# Glycine max LOC100499846 (Uncharacterized protein)

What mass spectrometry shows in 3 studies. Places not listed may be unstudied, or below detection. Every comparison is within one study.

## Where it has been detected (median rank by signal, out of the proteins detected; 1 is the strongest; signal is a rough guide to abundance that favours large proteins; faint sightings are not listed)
  radicle [#200 of 3100 (1 study)]
  root [#550 of 5500 (1 study)]
  leaf [#990 of 1900 (1 study)]